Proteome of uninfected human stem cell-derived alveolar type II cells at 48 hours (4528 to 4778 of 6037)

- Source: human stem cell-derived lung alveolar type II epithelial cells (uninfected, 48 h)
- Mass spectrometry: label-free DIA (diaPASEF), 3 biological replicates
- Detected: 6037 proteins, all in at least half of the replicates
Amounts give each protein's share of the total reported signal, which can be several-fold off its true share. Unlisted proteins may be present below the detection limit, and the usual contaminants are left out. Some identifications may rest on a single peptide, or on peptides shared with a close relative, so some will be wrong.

| Symbol | Protein name | Abundance (ppm) | Seen in |
| --- | --- | --- | --- |
| ZNF579 | Zinc finger protein 579 | 18 | 3/3 |
| PAPOLA | Poly(A) polymerase alpha | 18 | 3/3 |
| SELENON | Selenoprotein N | 18 | 3/3 |
| TMBIM6 | Bax inhibitor 1 | 18 | 3/3 |
| RTN4IP1 | NAD(P)H oxidoreductase RTN4IP1, mitochondrial | 18 | 3/3 |
| HTT | Huntingtin | 18 | 3/3 |
| WDR75 | WD repeat-containing protein 75 | 18 | 3/3 |
| FARS2 | Phenylalanine--tRNA ligase, mitochondrial | 18 | 3/3 |
| DPCD | Protein DPCD | 18 | 3/3 |
| CMIP | C-Maf-inducing protein | 18 | 3/3 |
| SEPHS2 | Selenide, water dikinase 2 | 18 | 3/3 |
| SEH1L | Nucleoporin SEH1 | 18 | 3/3 |
| ARMC6 | Armadillo repeat-containing protein 6 | 18 | 3/3 |
| MAPK7 | Mitogen-activated protein kinase 7 | 18 | 3/3 |
| DEGS1 | Sphingolipid delta(4)-desaturase DES1 | 18 | 3/3 |
| SORL1 | Sortilin-related receptor | 18 | 3/3 |
| COMMD9 | COMM domain-containing protein 9 | 18 | 3/3 |
| WDR26 | WD repeat-containing protein 26 | 18 | 3/3 |
| NXN | Nucleoredoxin | 18 | 3/3 |
| BLOC1S2 | Biogenesis of lysosome-related organelles complex 1 subunit 2 | 18 | 3/3 |
| PPP1R12C | Protein phosphatase 1 regulatory subunit 12C | 18 | 3/3 |
| SNIP1 | Smad nuclear-interacting protein 1 | 18 | 3/3 |
| GSTA1/GSTA2 | Glutathione S-transferase A1 | 18 | 3/3 |
| JAK1 | Tyrosine-protein kinase JAK1 | 18 | 3/3 |
| AAK1 | AP2-associated protein kinase 1 | 18 | 3/3 |
| RSBN1 | Lysine-specific demethylase 9 | 18 | 3/3 |
| UBR4 | E3 ubiquitin-protein ligase UBR4 | 18 | 3/3 |
| DAXX | Death domain-associated protein 6 | 18 | 3/3 |
| FN3KRP | Ketosamine-3-kinase | 18 | 3/3 |
| GLDN | Gliomedin | 18 | 3/3 |
| NARS2 | Asparaginyl-tRNA synthetase | 18 | 3/3 |
| EPS8 | Epidermal growth factor receptor kinase substrate 8 | 18 | 3/3 |
| NFYC | Nuclear transcription factor Y subunit gamma | 18 | 3/3 |
| CIAO2B | Cytosolic iron-sulfur assembly component 2B | 18 | 3/3 |
| IGFL2 | Insulin growth factor-like family member 2 | 18 | 3/3 |
| MCM6 | DNA replication licensing factor MCM6 | 18 | 3/3 |
| AKAP17A | A-kinase anchor protein 17A | 18 | 3/3 |
| GALC | Galactocerebrosidase | 18 | 3/3 |
| GNPDA1 | Glucosamine-6-phosphate deaminase 1 | 18 | 3/3 |
| RALGAPB | Ral GTPase-activating protein subunit beta | 18 | 3/3 |
| CSNK1E | Casein kinase I isoform epsilon | 18 | 3/3 |
| ATXN3 | Ataxin-3 | 18 | 3/3 |
| SRA1 | Steroid receptor RNA activator 1 | 18 | 3/3 |
| METTL2B | tRNA N(3)-cytidine methyltransferase METTL2B | 18 | 3/3 |
| COMMD5 | COMM domain-containing protein 5 | 18 | 3/3 |
| ARHGEF18 | Rho guanine nucleotide exchange factor 18 | 18 | 3/3 |
| CC2D1A | Coiled-coil and C2 domain-containing protein 1A | 18 | 3/3 |
| SMIM12 | Small integral membrane protein 12 | 18 | 3/3 |
| CCZ1B/CCZ1 | Vacuolar fusion protein CCZ1 homolog B | 18 | 3/3 |
| SEMA3C | Semaphorin-3C | 18 | 3/3 |
| EIF2B2 | Translation initiation factor eIF2B subunit beta | 18 | 3/3 |
| P3H3 | Prolyl 3-hydroxylase 3 | 18 | 3/3 |
| EGR1 | Early growth response protein 1 | 18 | 3/3 |
| NRBP1 | Nuclear receptor-binding protein | 18 | 3/3 |
| RTF2 | Replication termination factor 2 | 18 | 3/3 |
| SMCHD1 | Structural maintenance of chromosomes flexible hinge domain-containing protein 1 | 18 | 3/3 |
| HMBS | Porphobilinogen deaminase | 18 | 3/3 |
| PGPEP1 | Pyroglutamyl-peptidase 1 | 18 | 3/3 |
| DUSP23 | Dual specificity protein phosphatase 23 | 18 | 3/3 |
| HSPBP1 | Hsp70-binding protein 1 | 18 | 3/3 |
| SIK3 | Serine/threonine-protein kinase SIK3 | 18 | 3/3 |
| CLDN3 | Claudin-3 | 18 | 3/3 |
| SS18 | Protein SSXT | 18 | 3/3 |
| THOC5 | THO complex subunit 5 | 18 | 3/3 |
| UBE2O | (E3-independent) E2 ubiquitin-conjugating enzyme | 18 | 3/3 |
| WDR55 | WD repeat-containing protein 55 | 18 | 3/3 |
| TRAF4 | TNF receptor-associated factor 4 | 18 | 3/3 |
| MAP2K6 | Dual specificity mitogen-activated protein kinase kinase 6 | 18 | 3/3 |
| EPS8L1 | Epidermal growth factor receptor kinase substrate 8-like protein 1 | 18 | 3/3 |
| RFC3 | Replication factor C subunit 3 | 18 | 3/3 |
| ARFGEF3 | Brefeldin A-inhibited guanine nucleotide-exchange protein 3 | 18 | 3/3 |
| EXTL3 | Exostosin-like 3 | 18 | 3/3 |
| C11orf68 | UPF0696 protein C11orf68 | 18 | 3/3 |
| CAAP1 | Caspase activity and apoptosis inhibitor 1 | 18 | 3/3 |
| MKRN2 | E3 ubiquitin-protein ligase makorin-2 | 18 | 3/3 |
| OXR1 | Oxidation resistance protein 1 | 18 | 3/3 |
| LAMTOR2 | Ragulator complex protein LAMTOR2 | 18 | 3/3 |
| EIF4ENIF1 | Eukaryotic translation initiation factor 4E transporter | 18 | 3/3 |
| HEATR5B | HEAT repeat-containing protein 5B | 18 | 3/3 |
| THBD | Thrombomodulin | 18 | 3/3 |
| MYD88 | Myeloid differentiation primary response protein MyD88 | 18 | 3/3 |
| NRDE2 | Nuclear exosome regulator NRDE2 | 18 | 3/3 |
| C16orf89 | UPF0764 protein C16orf89 | 18 | 3/3 |
| MRM3 | rRNA methyltransferase 3, mitochondrial | 18 | 3/3 |
| MAP3K2 | Mitogen-activated protein kinase kinase kinase 2 | 18 | 3/3 |
| MRI1 | Methylthioribose-1-phosphate isomerase | 18 | 3/3 |
| MCM7 | DNA replication licensing factor MCM7 | 18 | 3/3 |
| MAN2A1 | Alpha-mannosidase 2 | 18 | 3/3 |
| PWP2 | Periodic tryptophan protein 2 homolog | 18 | 3/3 |
| PTPN1 | Tyrosine-protein phosphatase non-receptor type 1 | 18 | 3/3 |
| ISG15 | Ubiquitin-like protein ISG15 | 18 | 3/3 |
| ROR1 | Inactive tyrosine-protein kinase transmembrane receptor ROR1 | 18 | 3/3 |
| SETMAR | Histone-lysine N-methyltransferase SETMAR | 18 | 3/3 |
| CDK5 | Cyclin-dependent kinase 5 | 18 | 3/3 |
| ESF1 | ESF1 homolog | 18 | 3/3 |
| FHL3 | Four and a half LIM domains protein 3 | 18 | 3/3 |
| TGFBR1 | TGF-beta receptor type-1 | 18 | 3/3 |
| PRR15L | Proline-rich protein 15-like protein | 18 | 3/3 |
| NOP9 | Nucleolar protein 9 | 18 | 3/3 |
| HOMER3 | Homer protein homolog 3 | 18 | 3/3 |
| PRUNE1 | Exopolyphosphatase PRUNE1 | 18 | 3/3 |
| SCO2 | Protein SCO2 homolog, mitochondrial | 18 | 3/3 |
| UBE2J1 | Ubiquitin-conjugating enzyme E2 J1 | 18 | 3/3 |
| IRF9 | Interferon regulatory factor 9 | 18 | 3/3 |
| PTS | 6-pyruvoyl tetrahydrobiopterin synthase | 18 | 3/3 |
| PTGS2 | Prostaglandin G/H synthase 2 | 18 | 3/3 |
| RBM27 | RNA-binding protein 27 | 18 | 3/3 |
| CHD1 | Chromodomain-helicase-DNA-binding protein 1 | 18 | 3/3 |
| STK39 | STE20/SPS1-related proline-alanine-rich protein kinase | 18 | 3/3 |
| C14orf119 | Uncharacterized protein C14orf119 | 18 | 2/3 |
| MALT1 | Mucosa-associated lymphoid tissue lymphoma translocation protein 1 | 18 | 3/3 |
| MCMBP | Mini-chromosome maintenance complex-binding protein | 18 | 3/3 |
| PBX2 | Pre-B-cell leukemia transcription factor 2 | 18 | 3/3 |
| NR2C2AP | Nuclear receptor 2C2-associated protein | 18 | 3/3 |
| TEX36 | Testis-expressed protein 36 | 18 | 3/3 |
| DDHD2 | Triacylglycerol hydrolase DDHD2 | 18 | 3/3 |
| CHP1 | Calcineurin B homologous protein 1 | 17 | 3/3 |
| TCEAL5/TCEAL3 | Transcription elongation factor A protein-like 5 | 17 | 3/3 |
| ITPK1 | Inositol-tetrakisphosphate 1-kinase | 17 | 3/3 |
| GTF2H1 | General transcription factor IIH subunit 1 | 17 | 3/3 |
| CBFB | Core-binding factor subunit beta | 17 | 3/3 |
| ZNF274 | Neurotrophin receptor-interacting factor homolog | 17 | 2/3 |
| TAF6L | TAF6-like RNA polymerase II p300/CBP-associated factor-associated factor 65 kDa subunit 6L | 17 | 3/3 |
| GIT2 | ARF GTPase-activating protein GIT2 | 17 | 3/3 |
| DNMT1 | DNA (cytosine-5)-methyltransferase 1 | 17 | 3/3 |
| MUL1 | Mitochondrial ubiquitin ligase activator of NFKB 1 | 17 | 3/3 |
| MTIF3 | Translation initiation factor IF-3, mitochondrial | 17 | 3/3 |
| ASCC1 | Activating signal cointegrator 1 complex subunit 1 | 17 | 3/3 |
| BCL2L13 | Bcl-2-like protein 13 | 17 | 3/3 |
| PRPF38A | Pre-mRNA-splicing factor 38A | 17 | 3/3 |
| NT5C2 | Cytosolic purine 5'-nucleotidase | 17 | 3/3 |
| C5orf24 | UPF0461 protein C5orf24 | 17 | 3/3 |
| NELFA | Negative elongation factor A | 17 | 3/3 |
| MIEF1 | Mitochondrial ribosome and complex I assembly factor AltMIEF1 | 17 | 3/3 |
| ATL1 | Atlastin-1 | 17 | 3/3 |
| B3GALNT2 | UDP-GalNAc:beta-1,3-N-acetylgalactosaminyltransferase 2 | 17 | 3/3 |
| CRYM | Ketimine reductase mu-crystallin | 17 | 3/3 |
| EIF2D | Eukaryotic translation initiation factor 2D | 17 | 3/3 |
| GABPB1 | GA-binding protein subunit beta-1 | 17 | 3/3 |
| TRIM38 | E3 ubiquitin-protein ligase TRIM38 | 17 | 3/3 |
| PCDHA4 | Protocadherin alpha-4 | 17 | 3/3 |
| STAT2 | Signal transducer and activator of transcription 2 | 17 | 3/3 |
| RBM17 | Splicing factor 45 | 17 | 3/3 |
| SFT2D3 | Vesicle transport protein SFT2C | 17 | 3/3 |
| TRIOBP | TRIO and F-actin-binding protein | 17 | 3/3 |
| GNPTAB | N-acetylglucosamine-1-phosphotransferase subunits alpha/beta | 17 | 3/3 |
| ICA1 | Islet cell autoantigen 1 | 17 | 3/3 |
| LZTS2 | Leucine zipper putative tumor suppressor 2 | 17 | 3/3 |
| FKBP15 | FK506-binding protein 15 | 17 | 3/3 |
| BID | BH3-interacting domain death agonist | 17 | 3/3 |
| FABP3 | Fatty acid-binding protein, heart | 17 | 3/3 |
| VRK3 | Serine/threonine-protein kinase VRK3 | 17 | 3/3 |
| NAT1 | Arylamine N-acetyltransferase 1 | 17 | 3/3 |
| SDC2 | Syndecan-2 | 17 | 3/3 |
| POLR3A | DNA-directed RNA polymerase III subunit RPC1 | 17 | 3/3 |
| RAF1 | RAF proto-oncogene serine/threonine-protein kinase | 17 | 3/3 |
| SLC25A29 | Mitochondrial basic amino acids transporter | 17 | 3/3 |
| SH3BP4 | SH3 domain-binding protein 4 | 17 | 3/3 |
| EXOSC7 | Exosome complex component RRP42 | 17 | 3/3 |
| BCL11B | B-cell lymphoma/leukemia 11B | 17 | 3/3 |
| ABI2 | Abl interactor 2 | 17 | 3/3 |
| TSC22D2 | TSC22 domain family protein 2 | 17 | 3/3 |
| GRHL1 | Grainyhead-like protein 1 homolog | 17 | 3/3 |
| RASSF7 | Ras association domain-containing protein 7 | 17 | 3/3 |
| ZFYVE26 | Zinc finger FYVE domain-containing protein 26 | 17 | 3/3 |
| CDC37L1 | Hsp90 co-chaperone Cdc37-like 1 | 17 | 3/3 |
| FAM83B | Protein FAM83B | 17 | 3/3 |
| PACS1 | Phosphofurin acidic cluster sorting protein 1 | 17 | 3/3 |
| ROMO1 | Reactive oxygen species modulator 1 | 17 | 3/3 |
| SFXN5 | Sideroflexin-5 | 17 | 3/3 |
| GSTA4 | Glutathione S-transferase A4 | 17 | 3/3 |
| MEA1 | Male-enhanced antigen 1 | 17 | 3/3 |
| COMTD1 | Catechol O-methyltransferase domain-containing protein 1 | 17 | 3/3 |
| ANKRD22 | Ankyrin repeat domain-containing protein 22 | 17 | 3/3 |
| ZKSCAN1 | Zinc finger protein with KRAB and SCAN domains 1 | 17 | 3/3 |
| PTPRJ | Receptor-type tyrosine-protein phosphatase eta | 17 | 3/3 |
| TBL3 | Transducin beta-like protein 3 | 17 | 3/3 |
| PHKG2 | Phosphorylase b kinase gamma catalytic chain, liver/testis isoform | 17 | 3/3 |
| CDK2 | Cyclin-dependent kinase 2 | 17 | 3/3 |
| C17orf75 | Protein Njmu-R1 | 17 | 3/3 |
| ATG5 | Autophagy protein 5 | 17 | 3/3 |
| TMEM30B | Cell cycle control protein 50B | 17 | 2/3 |
| AACS | Acetoacetyl-CoA synthetase | 17 | 3/3 |
| CDK6 | Cyclin-dependent kinase 6 | 17 | 3/3 |
| ODF2 | Outer dense fiber protein 2 | 17 | 3/3 |
| CEP131 | Centrosomal protein of 131 kDa | 17 | 3/3 |
| POLR2F | DNA-directed RNA polymerases I, II, and III subunit RPABC2 | 17 | 3/3 |
| RIGI | Antiviral innate immune response receptor RIG-I | 17 | 3/3 |
| ATG4B | Cysteine protease ATG4B | 17 | 3/3 |
| UBR1 | E3 ubiquitin-protein ligase UBR1 | 17 | 3/3 |
| PRRC2B | Protein PRRC2B | 17 | 3/3 |
| MCL1 | Induced myeloid leukemia cell differentiation protein Mcl-1 | 17 | 3/3 |
| RALGAPA1 | Ral GTPase-activating protein subunit alpha-1 | 17 | 3/3 |
| TPD52L1 | Tumor protein D53 | 17 | 3/3 |
| DNTTIP1 | Deoxynucleotidyltransferase terminal-interacting protein 1 | 17 | 3/3 |
| S100A8 | Protein S100-A8 | 17 | 3/3 |
| EHMT2 | Histone-lysine N-methyltransferase EHMT2 | 17 | 3/3 |
| TRMT1L | tRNA (guanine(27)-N(2))-dimethyltransferase | 17 | 3/3 |
| ZFAND1 | AN1-type zinc finger protein 1 | 17 | 3/3 |
| TMCC1 | Transmembrane and coiled-coil domains protein 1 | 17 | 3/3 |
| RAB38 | Ras-related protein Rab-38 | 17 | 3/3 |
| RMND1 | Required for meiotic nuclear division protein 1 homolog | 17 | 3/3 |
| RANBP6 | Ran-binding protein 6 | 17 | 3/3 |
| PARVA | Alpha-parvin | 17 | 3/3 |
| OGFOD3 | 2-oxoglutarate and iron-dependent oxygenase domain-containing protein 3 | 17 | 3/3 |
| SAG | S-arrestin | 17 | 3/3 |
| RSRC2 | Arginine/serine-rich coiled-coil protein 2 | 17 | 3/3 |
| YIF1A | Protein YIF1A | 17 | 3/3 |
| BAG1 | BAG family molecular chaperone regulator 1 | 17 | 3/3 |
| WASHC2A | WASH complex subunit 2A | 17 | 3/3 |
| MRPS35 | Small ribosomal subunit protein mS35 | 17 | 3/3 |
| DOCK11 | Dedicator of cytokinesis protein 11 | 17 | 3/3 |
| NMD3 | 60S ribosomal export protein NMD3 | 17 | 3/3 |
| FCSK | L-fucose kinase | 17 | 3/3 |
| DDX31 | ATP-dependent DNA helicase DDX31 | 17 | 3/3 |
| AIDA | Axin interactor, dorsalization-associated protein | 17 | 3/3 |
| TRIT1 | tRNA dimethylallyltransferase | 17 | 3/3 |
| MAP4K4 | Mitogen-activated protein kinase kinase kinase kinase 4 | 17 | 3/3 |
| GNL3L | Guanine nucleotide-binding protein-like 3-like protein | 17 | 3/3 |
| PCID2 | PCI domain-containing protein 2 | 17 | 3/3 |
| CLIC2 | Chloride intracellular channel protein 2 | 17 | 3/3 |
| NFATC2IP | NFATC2-interacting protein | 17 | 3/3 |
| PTP4A1 | Protein tyrosine phosphatase type IVA 1 | 17 | 3/3 |
| TSR2 | Pre-rRNA-processing protein TSR2 homolog | 17 | 3/3 |
| MMP10 | Stromelysin-2 | 17 | 3/3 |
| SAP30BP | SAP30-binding protein | 17 | 3/3 |
| SMAD3 | Mothers against decapentaplegic homolog 3 | 17 | 2/3 |
| SLC2A8 | Solute carrier family 2, facilitated glucose transporter member 8 | 17 | 3/3 |
| PKP2 | Plakophilin-2 | 17 | 3/3 |
| G6PC3 | Glucose-6-phosphatase 3 | 17 | 3/3 |
| CTSE | Cathepsin E | 17 | 3/3 |
| TPRKB | EKC/KEOPS complex subunit TPRKB | 17 | 3/3 |
| PRKCA | Protein kinase C alpha type | 17 | 3/3 |
| AP3M1 | AP-3 complex subunit mu-1 | 16 | 3/3 |
| AAR2 | Protein AAR2 homolog | 16 | 3/3 |
| TAB2 | TGF-beta-activated kinase 1 and MAP3K7-binding protein 2 | 16 | 3/3 |
| MCAM | Cell surface glycoprotein MUC18 | 16 | 3/3 |
| SELENOS | Selenoprotein S | 16 | 3/3 |
| DNAJB9 | DnaJ homolog subfamily B member 9 | 16 | 3/3 |
| NR2F6 | Nuclear receptor subfamily 2 group F member 6 | 16 | 3/3 |
| MFSD4B | Sodium-dependent glucose transporter 1 | 16 | 2/3 |
| NVL | Nuclear valosin-containing protein-like | 16 | 3/3 |
| SPECC1L | Cytospin-A | 16 | 3/3 |
| SLFN5 | Schlafen family member 5 | 16 | 3/3 |
| BMP2K | BMP-2-inducible protein kinase | 16 | 3/3 |
| HDHD2 | Haloacid dehalogenase-like hydrolase domain-containing protein 2 | 16 | 3/3 |
| TRMU | Mitochondrial tRNA-specific 2-thiouridylase 1 | 16 | 3/3 |
| RWDD1 | RWD domain-containing protein 1 | 16 | 3/3 |
| ABCC4 | ATP-binding cassette sub-family C member 4 | 16 | 3/3 |
| ACOT8 | Acyl-coenzyme A thioesterase 8 | 16 | 3/3 |
| MRTFB | Myocardin-related transcription factor B | 16 | 3/3 |